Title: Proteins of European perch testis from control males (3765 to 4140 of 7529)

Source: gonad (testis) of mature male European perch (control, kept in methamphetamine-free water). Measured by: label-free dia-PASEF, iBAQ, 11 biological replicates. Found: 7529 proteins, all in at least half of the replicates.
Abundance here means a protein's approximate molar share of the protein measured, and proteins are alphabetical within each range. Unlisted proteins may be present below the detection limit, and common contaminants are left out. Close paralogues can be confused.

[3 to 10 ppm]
• A0A484BY01, DBF4-type domain-containing protein
• A0A484BYE2, Hemopexin
• A0A484BYG6, DNA annealing helicase and endonuclease ZRANB3
• A0A484BZA6, Cytoskeleton-associated protein 4
• A0A484C043, Cleavage and polyadenylation specificity factor subunit 6
• A0A484C0A4, UDENN domain-containing protein
• A0A484C199, Ion transport domain-containing protein
• A0A484C1I7, C2H2-type domain-containing protein
• A0A484C1P3, Leucine-rich repeat-containing protein 31
• A0A484C312, VWFA domain-containing protein
• A0A484C3J9, Uncharacterized protein
• A0A484C3R4, Pinin
• A0A484C4Q9, Disheveled-associated activator of morphogenesis 1
• A0A484C5U2, RRM domain-containing protein
• A0A484C6L7, C2H2-type domain-containing protein
• A0A484C6Z2, SET domain-containing protein
• A0A484C709, Serine/threonine-protein kinase PRP4 homolog
• A0A484C7P9, Gastrin/cholecystokinin type B receptor
• A0A484C861, Menin
• A0A484C952, Acid phosphatase
• A0A484CAM0, BACK domain-containing protein
• A0A484CAZ5, mitogen-activated protein kinase kinase kinase
• A0A484CD84, C2H2-type domain-containing protein
• A0A484CDH0, Palmitoyltransferase
• A0A484CDY7, Phosphatidic acid phosphatase type 2/haloperoxidase domain-containing protein
• A0A484CEN2, Rabphilin-3A
• A0A484CEP7, CHORD domain-containing protein
• A0A484CER9, N-acetyltransferase domain-containing protein
• A0A484CHH9, Tubulin-specific chaperone D
• A0A484CHU9, RING-type domain-containing protein
• A0A484CIM1, Fibrinogen C-terminal domain-containing protein
• A0A484CIN5, Chromo domain-containing protein
• A0A484CIN6, RRM domain-containing protein
• A0A484CJH2, PR domain zinc finger protein 8
• A0A484CKA6, KIND domain-containing protein
• A0A484CKP6, MYND-type domain-containing protein
• A0A484CLY2, UBA domain-containing protein
• A0A484CMY8, DUF647 domain-containing protein
• A0A484CNL7, Glycogen [starch] synthase
• A0A484CP13, CARMIL C-terminal domain-containing protein
• A0A484CPH4, MAP6 domain-containing protein 1
• A0A484CR40, BPL/LPL catalytic domain-containing protein
• A0A484CRS7, Ig-like domain-containing protein
• A0A484CTJ0, LRRC8 pannexin-like TM region domain-containing protein
• A0A484CTJ8, ATP-dependent DNA helicase PIF1
• A0A484CTT0, Heat shock 70 kDa protein 4
• A0A484CUD8, Nucleolar GTP-binding protein 1
• A0A484CVC0, Endoplasmic reticulum junction formation protein lunapark
• A0A484CVF5, EGF-like domain-containing protein
• A0A484CW18, Protein kinase domain-containing protein
• A0A484CWN6, LIM zinc-binding domain-containing protein
• A0A484CWP6, Matrin-type domain-containing protein
• A0A484CXU8, Zinc-binding protein A33-like
• A0A484CYA4, Ribosomal protein S6 kinase
• A0A484CYP0, Protein kibra
• A0A484CZV7, Epidermal growth factor receptor substrate 15
• A0A484D059, CTLH domain-containing protein
• A0A484D0S2, Cysteine protease
• A0A484D1D0, SH3 domain-containing protein
• A0A484D1G6, E3 ubiquitin-protein ligase
• A0A484D261, Transmembrane protein 168b
• A0A484D2L2, Formamidopyrimidine-DNA glycosylase catalytic domain-containing protein
• A0A484D306, Protein regulator of cytokinesis 1
• A0A484D3X0, Protein SPT2 homolog
• A0A484D7A7, Tensin-2-like
• A0A484DA75, G-patch domain-containing protein
• A0A484DAB4, Anaphase-promoting complex subunit 4 WD40 domain-containing protein
• A0A484DAL0, Cyclin-dependent kinase 14
• A0A484DAZ0, Protein tweety homolog
• A0A484DBQ5, Proline and serine-rich protein 3
• A0A484DBR1, DNA excision repair protein ERCC-6-like 2
• A0A484DC33, Serine/arginine repetitive matrix protein C-terminal domain-containing protein
• A0A484DCM7, AAA+ ATPase domain-containing protein
• A0A484DE28, protein-tyrosine-phosphatase
• A0A484DEG0, peptide chain release factor N(5)-glutamine methyltransferase
• A0A484DF95, Dihydropyrimidinase-related protein 2
• A0A484DFT2, NGFI-A binding protein 2 (EGR1 binding protein 2)
• A0A484DFV6, SCA7 domain-containing protein
• A0A484DFZ8, Major intrinsically disordered Notch2-binding receptor 1-like C-terminal domain-containing protein
• A0A484DG65, Contactin 3b
• A0A484DGW1, FH2 domain-containing protein
• A0A484DHN7, TCDD-inducible poly
• A0A484DHT1, Clathrin heavy chain
• A0A484DHZ9, J domain-containing protein
• A0A484DI80, Uncharacterized protein
• A0A484DKQ0, Translation initiation factor IF-2, mitochondrial
• A0A484DL57, Glyoxylate reductase/hydroxypyruvate reductase b
• A0A484DMB8, C2 domain-containing protein
• A0A484DMF1, RNA-binding protein 47
• A0A484DNU8, Protein ADP-ribosylarginine hydrolase-like protein 1
• A0A484DP82, AAA+ ATPase domain-containing protein
• A0A484DPG8, Leucine-rich repeat-containing protein 49
• A0A484DQ39, Kinesin-like protein
• A0A6A5DNK2, PHTF1/2 N-terminal domain-containing protein
• A0A6A5DPR7, HID1 domain-containing protein
• A0A6A5DQH7, RRM domain-containing protein
• A0A6A5DSI2, ENTH domain-containing protein
• A0A6A5DST7, MoaB/Mog domain-containing protein
• A0A6A5DUS7, Solute carrier family 25 member 14
• A0A6A5DUX6, DnaJ homolog subfamily C member 2
• A0A6A5DW48, acetyl-CoA carboxylase
• A0A6A5DWZ2, Serine/threonine-protein kinase SBK1
• A0A6A5DXE2, Bloodthirsty-related gene family, member 30
• A0A6A5DYF7, C2H2-type domain-containing protein
• A0A6A5DYH1, Zinc finger and BTB domain-containing protein 18.2
• A0A6A5DYQ8, Fibrillar collagen NC1 domain-containing protein
• A0A6A5DYV8, GH84 domain-containing protein
• A0A6A5DZE3, ABC transporter domain-containing protein
• A0A6A5E0J3, Family with sequence similarity 53 member B
• A0A6A5E0Q7, Glycerol-3-phosphate acyltransferase 1, mitochondrial
• A0A6A5E1B1, RHD domain-containing protein
• A0A6A5E294, Coatomer subunit gamma
• A0A6A5E2X8, Prolyl endopeptidase
• A0A6A5E2Z6, Fibrinogen C-terminal domain-containing protein
• A0A6A5E388, Kinesin-like protein
• A0A6A5E452, C-type lectin domain-containing protein
• A0A6A5E507, protein-synthesizing GTPase
• A0A6A5E5V1, Major facilitator superfamily (MFS) profile domain-containing protein
• A0A6A5E609, Atypical kinase COQ8A, mitochondrial
• A0A6A5E682, Short/branched chain specific acyl-CoA dehydrogenase, mitochondrial
• A0A6A5E6H5, Laminin subunit alpha-4
• A0A6A5E6N6, Acyl-CoA-binding domain-containing protein 5
• A0A6A5E6V2, non-specific serine/threonine protein kinase
• A0A6A5E6V8, Uncharacterized protein
• A0A6A5E6W0, Integrator complex subunit 9
• A0A6A5E7P8, Shisa family member 6
• A0A6A5E8C9, HECT domain-containing protein
• A0A6A5E8P8, Transferrin-like domain-containing protein
• A0A6A5E9G0, SH3 domain-containing protein
• A0A6A5E9X2, Rad21/Rec8-like protein N-terminal domain-containing protein
• A0A6A5EAH4, L-serine deaminase
• A0A6A5EAI7, SAM domain-containing protein
• A0A6A5EBL1, Leucine zipper putative tumor suppressor 2 homolog
• A0A6A5EBN1, Homeobox domain-containing protein
• A0A6A5ECI6, Phosphodiesterase
• A0A6A5ECY7, Protein kinase domain-containing protein
• A0A6A5EDF1, BTB domain-containing protein
• A0A6A5EEV5, Transcription factor AP-2 C-terminal domain-containing protein
• A0A6A5EFA3, Serine/threonine-protein kinase receptor
• A0A6A5EFK1, Matrin-type domain-containing protein
• A0A6A5EFY1, FAM161 centrosomal protein B
• A0A6A5EFY5, SH3 domain-containing protein
• A0A6A5EGC9, Acyl-CoA dehydrogenase 6
• A0A6A5EGD4, Uncharacterized protein
• A0A6A5EGL1, Uncharacterized protein
• A0A6A5EGL6, Potassium voltage-gated channel subfamily Q member 4
• A0A6A5EGM2, LIM homeobox 6
• A0A6A5EHX6, Doublecortin domain-containing protein
• A0A6A5EIC1, SH3 domain-containing protein
• A0A6A5EIC9, non-specific serine/threonine protein kinase
• A0A6A5EIE9, Enoyl-CoA hydratase, mitochondrial
• A0A6A5EIR3, Mitochondrial genome maintenance exonuclease 1
• A0A6A5EIV3, Uncharacterized protein
• A0A6A5EIZ9, Peptidase M1 membrane alanine aminopeptidase domain-containing protein
• A0A6A5EJ74, Ig-like domain-containing protein
• A0A6A5EJY1, Mitogen-activated protein kinase kinase kinase 7
• A0A6A5EKB0, Potassium channel domain-containing protein
• A0A6A5ELK7, Btz domain-containing protein
• A0A6A5EM66, F-actin-capping protein subunit alpha
• A0A6A5EMC2, Pyrroline-5-carboxylate reductase
• A0A6A5EMH2, DIS3-like exonuclease 2
• A0A6A5EN85, BLOC-1-related complex subunit 6 C-terminal helix domain-containing protein
• A0A6A5EPN1, Neuroendocrine convertase 1
• A0A6A5EPS4, Alpha-mannosidase
• A0A6A5EPY4, G protein-coupled receptor kinase
• A0A6A5EQ51, Spondin-like TSP1 domain-containing protein
• A0A6A5ERK6, Wiskott-Aldrich syndrome protein family member
• A0A6A5ERN6, Uncharacterized protein
• A0A6A5ESI9, C2H2-type domain-containing protein
• A0A6A5ETD7, UDENN domain-containing protein
• A0A6A5EUJ7, KIAA0895-like
• A0A6A5EUX7, Dual specificity mitogen-activated protein kinase kinase 2
• A0A6A5EV54, Zinc phosphodiesterase ELAC protein 2
• A0A6A5EVH3, SR-related CTD-associated factor 1
• A0A6A5EVW6, Angiomotin C-terminal domain-containing protein
• A0A6A5EW09, dolichyl-phosphate beta-glucosyltransferase
• A0A6A5EW24, GRB2-related adaptor protein 2a
• A0A6A5EW46, Chromatin assembly factor 1 subunit B C-terminal domain-containing protein
• A0A6A5EXF5, Cyclin N-terminal domain-containing protein
• A0A6A5EXK1, Phosphodiesterase
• A0A6A5EXR5, vesicle-fusing ATPase
• A0A6A5EXX9, Coiled-coil domain-containing protein
• A0A6A5EZ71, Methyltransferase domain-containing protein
• A0A6A5EZF5, Cadherin domain-containing protein
• A0A6A5F178, Uncharacterized protein
• A0A6A5F1A5, RING-type domain-containing protein
• A0A6A5F1T0, Methyltransferase domain-containing protein
• A0A6A5F2J7, LRRCT domain-containing protein
• A0A6A5F307, E3 ubiquitin-protein ligase Midline-1
• A0A6A5F3A2, PDZ domain-containing protein
• A0A6A5F3U6, RRM domain-containing protein
• A0A6A5F4W1, Nicotinate phosphoribosyltransferase
• A0A6A5F5P8, Transcription termination factor 2
• A0A6A5F5X5, RELT-like protein 2
• A0A6A5F5Y9, RING-type E3 ubiquitin transferase
• A0A6A5F6S9, Protein-glutamine gamma-glutamyltransferase K
• A0A6A5F786, Dolichyl-diphosphooligosaccharide--protein glycosyltransferase 48 kDa subunit
• A0A6A5F8B9, Junctophilin
• A0A6A5F8X0, PDZ domain-containing protein
• A0A6A5FA56, Discs, large homolog 3 (Drosophila)
• A0A6A5FAH7, Ras-associating domain-containing protein
• A0A6A5FBG1, Mothers against decapentaplegic homolog
• A0A6A5FBY8, Formin-binding protein 1-like
• A0A6A5FC51, Transcription elongation factor
• A0A6A5FCB8, Serine/threonine-protein kinase receptor
• A0A6A5FCP3, Ras-GEF domain-containing protein
• A0A6A5FCQ0, BTB domain-containing protein
• A0A6A5FCV7, BTB domain-containing protein
• A0A6A5FD24, 2-methoxy-6-polyprenyl-1,4-benzoquinol methylase, mitochondrial
• A0A6A5FD26, AAA+ ATPase domain-containing protein
• A0A6A5FDW4, Acyl-CoA dehydrogenase/oxidase C-terminal domain-containing protein
• A0A6A5FE15, UDENN domain-containing protein
• A0A6A5FE60, RING-type E3 ubiquitin transferase
• A0A6A5FEC4, Phosphatidylinositol transfer protein cytoplasmic 1b
• A0A6A5FED9, Photolyase/cryptochrome alpha/beta domain-containing protein
• A0A6A5FER4, FHA domain-containing protein
• A0A6A5FFD0, Histone deacetylase
• A0A6A5FG23, receptor protein-tyrosine kinase
• A0A6A5FGA2, Propionate--CoA ligase
• A0A6A5FHT9, Protein kinase domain-containing protein
• A0A6A5FI66, R-spondin Fu-CRD domain-containing protein
• A0A6A5FID2, Syntaphilin b
• A0A6A5FIG9, Cortactin-binding protein-2 N-terminal domain-containing protein
• A0A6A5FIJ1, Uncharacterized protein
• A0A6A5FKS1, FAM65 N-terminal domain-containing protein
• A0A6A5FLK4, Cerebral cavernous malformations 2 harmonin-homology domain-containing protein
• A0A6A5FMG3, RNA helicase
• A0A6A5FMK3, Cadherin domain-containing protein
• A0A6A5FN73, Anaphylatoxin-like domain-containing protein
• A0A6A5FNE6, Protein Wnt
• A0A6A5FNH9, Integrin beta
• A0A6A5FNT2, RNA-binding protein NOB1
• A0A6A5FPB0, DH domain-containing protein
• A0A6A5FPG4, RING-type E3 ubiquitin transferase
• A0A6A5FPW9, C2H2-type domain-containing protein
• A0A6A5FQT6, Serine/threonine-protein kinase PLK
• A0A6A5FQW6, J domain-containing protein
• A0A6A5FR41, Protein FAM222B
• A0A6A5FR64, Peptidase M60 domain-containing protein
• A0A6A5FS03, Pericentriolar material 1 protein C-terminal domain-containing protein
• A0A6A5FSG1, Homeobox domain-containing protein
• EPR50_G00000680, non-specific serine/threonine protein kinase
• EPR50_G00004770, Myocardial zonula adherens protein
• EPR50_G00008050, HMG box domain-containing protein
• EPR50_G00018370, PWWP domain-containing protein
• EPR50_G00020340, ETS domain-containing protein
• EPR50_G00020920, Potassium channel voltage dependent KCNQ C-terminal domain-containing protein
• EPR50_G00022340, EH domain-containing protein
• EPR50_G00024730, Receptor ligand binding region domain-containing protein
• EPR50_G00029060, 4Fe-4S ferredoxin-type domain-containing protein
• EPR50_G00030470, Mitogen-activated protein kinase kinase kinase kinase
• EPR50_G00037680, Mig-6 domain-containing protein
• EPR50_G00040870, Uracil-DNA glycosylase-like domain-containing protein
• EPR50_G00042470, Uncharacterized protein
• EPR50_G00042930, SCA7 domain-containing protein
• EPR50_G00047010, ATP-binding cassette sub-family B member 9
• EPR50_G00048730, IRS-type PTB domain-containing protein
• EPR50_G00051350, Queuosine 5'-phosphate N-glycosylase/hydrolase
• EPR50_G00055570, Ig-like domain-containing protein
• EPR50_G00055670, G8 domain-containing protein
• EPR50_G00057410, snRNA-activating protein complex subunit 4
• EPR50_G00064440, Pre-B-cell leukemia homeobox interacting protein 1b
• EPR50_G00066000, NTR domain-containing protein
• EPR50_G00074180, Opioid growth factor receptor (OGFr) conserved domain-containing protein
• EPR50_G00078200, C2H2-type domain-containing protein
• EPR50_G00082160, PDZ domain-containing protein
• EPR50_G00088510, Coiled-coil domain-containing protein 33
• EPR50_G00093320, Laminin subunit beta-4
• EPR50_G00104170, Arf-GAP with Rho-GAP domain, ANK repeat and PH domain-containing protein 3
• EPR50_G00115960, DUF4757 domain-containing protein
• EPR50_G00117470, Uncharacterized protein
• EPR50_G00123760, PIPK domain-containing protein
• EPR50_G00125370, Integrase catalytic domain-containing protein
• EPR50_G00132390, C2H2-type domain-containing protein
• EPR50_G00144050, Phosphatidylinositol 4-kinase beta
• EPR50_G00150550, Acetylcholinesterase collagenic tail peptide-like
• EPR50_G00153570, ZP domain-containing protein
• EPR50_G00155090, Fibronectin type-III domain-containing protein
• EPR50_G00163620, HMG box domain-containing protein
• EPR50_G00166330, SOWAHA-C winged helix-turn-helix domain-containing protein
• EPR50_G00166780, Voltage-dependent N-type calcium channel subunit alpha
• EPR50_G00172240, phospholipase A2
• EPR50_G00172890, X-ray repair complementing defective repair in Chinese hamster cells 4
• EPR50_G00176030, Uncharacterized protein
• EPR50_G00182560, EMI domain-containing protein
• EPR50_G00182760, U1-type domain-containing protein
• EPR50_G00184140, DNA helicase MCM9
• EPR50_G00188190, protein-tyrosine-phosphatase
• EPR50_G00196340, Non-lysosomal glucosylceramidase
• EPR50_G00200880, F-box domain-containing protein
• EPR50_G00204250, asparaginase
• EPR50_G00207700, PDZ domain-containing protein
• EPR50_G00210040, Serine-rich coiled-coil domain-containing protein 2-like
• EPR50_G00210060, Chromo domain-containing protein
• EPR50_G00211480, Death domain-containing protein
• EPR50_G00218550, SAM domain-containing protein
• EPR50_G00230330, RAD51 interacting motif domain-containing protein
• EPR50_G00233420, GAR domain-containing protein
• EPR50_G00234140, Ankyrin repeat domain-containing protein 16
• EPR50_G00239470, G-patch domain-containing protein
• PFLUV_G00002450, Calpain-3
• PFLUV_G00002680, Suppressor of cytokine signaling 7
• PFLUV_G00003110, Ig-like domain-containing protein
• PFLUV_G00010140, Lipoxygenase domain-containing protein
• PFLUV_G00011720, SH3 and PX domain-containing protein 2A
• PFLUV_G00019310, PNK FHA domain-containing protein
• PFLUV_G00019640, VIT domain-containing protein
• PFLUV_G00021810, EGF-like domain-containing protein
• PFLUV_G00030390, Uncharacterized protein
• PFLUV_G00043930, Poly [ADP-ribose] polymerase
• PFLUV_G00050180, Ig-like domain-containing protein
• PFLUV_G00052430, Integrase catalytic domain-containing protein
• PFLUV_G00053530, Junctophilin
• PFLUV_G00059500, Uncharacterized protein
• PFLUV_G00064600, PDZ domain-containing protein
• PFLUV_G00074030, DUF4590 domain-containing protein
• PFLUV_G00077600, C2H2-type domain-containing protein
• PFLUV_G00083640, NTR domain-containing protein
• PFLUV_G00086040, C2H2-type domain-containing protein
• PFLUV_G00088120, Gap junction protein
• PFLUV_G00088850, Coiled-coil domain-containing protein 105
• PFLUV_G00102450, Integrase catalytic domain-containing protein
• PFLUV_G00105370, G-protein coupled receptors family 1 profile domain-containing protein
• PFLUV_G00111890, Histone-lysine N-methyltransferase, H3 lysine-79 specific
• PFLUV_G00114530, Helically-extended SH3 domain-containing protein
• PFLUV_G00117410, DUF4592 domain-containing protein
• PFLUV_G00120630, LRRNT domain-containing protein
• PFLUV_G00123390, Fibronectin type-III domain-containing protein
• PFLUV_G00127370, RHD domain-containing protein
• PFLUV_G00131290, Major facilitator superfamily (MFS) profile domain-containing protein
• PFLUV_G00136160, Eukaryotic translation initiation factor 4 gamma 1-like
• PFLUV_G00136330, THAP-type domain-containing protein
• PFLUV_G00145300, Caspase
• PFLUV_G00152620, Thrombospondin-like N-terminal domain-containing protein
• PFLUV_G00154700, Uncharacterized protein
• PFLUV_G00159570, Fibrillar collagen NC1 domain-containing protein
• PFLUV_G00161530, Nuclease HARBI1
• PFLUV_G00164870, UDENN domain-containing protein
• PFLUV_G00164920, La-related protein 7
• PFLUV_G00165840, LIM zinc-binding domain-containing protein
• PFLUV_G00172000, SWIM-type zinc finger 7 associated protein 1
• PFLUV_G00173120, ZP domain-containing protein
• PFLUV_G00178200, Uncharacterized protein
• PFLUV_G00180580, SH3 and multiple ankyrin repeat domains protein 1
• PFLUV_G00180590, SAM domain-containing protein
• PFLUV_G00182370, Desmoplakin SH3 domain-containing protein
• PFLUV_G00186770, G-protein coupled receptors family 1 profile domain-containing protein
• PFLUV_G00188530, Uncharacterized protein
• PFLUV_G00192410, Ig-like domain-containing protein
• PFLUV_G00193940, Telomeric single stranded DNA binding POT1/Cdc13 domain-containing protein
• PFLUV_G00194060, Nuclear FMR1 interacting protein 2
• PFLUV_G00195740, interstitial collagenase
• PFLUV_G00197240, Nuclear protein MDM1
• PFLUV_G00200980, Ciliary microtubule inner protein 2B
• PFLUV_G00204030, Laminin G domain-containing protein
• PFLUV_G00216280, Tudor domain-containing protein
• PFLUV_G00217600, Uncharacterized protein
• PFLUV_G00218730, Cullin family profile domain-containing protein
• PFLUV_G00223400, Ligand-dependent nuclear receptor corepressor-like protein
• PFLUV_G00225160, Vitrin
• PFLUV_G00225730, FAM83 N-terminal domain-containing protein
• PFLUV_G00226150, IF rod domain-containing protein
• PFLUV_G00226750, Regulator of microtubule dynamics protein 2
• PFLUV_G00227190, Opioid growth factor receptor (OGFr) conserved domain-containing protein
• PFLUV_G00227710, ZSWIM4-8 C-terminal domain-containing protein
• PFLUV_G00231030, Kinesin motor domain-containing protein
• PFLUV_G00235860, L-serine ammonia-lyase
• PFLUV_G00237920, Mitogen-activated protein kinase binding protein 1
• PFLUV_G00238930, Nucleolar complex protein 3 homolog
• PFLUV_G00244410, ubiquitinyl hydrolase 1
• PFLUV_G00249120, Uncharacterized protein
• PFLUV_G00259940, [Histone H3]-lysine(4) N-trimethyltransferase
• PFLUV_G00260580, Ig-like domain-containing protein
• PFLUV_G00265190, PDZ domain-containing protein
• PFLUV_G00270090, Mitochondrial ribosomal protein S9
• PFLUV_G00277680, C2H2-type domain-containing protein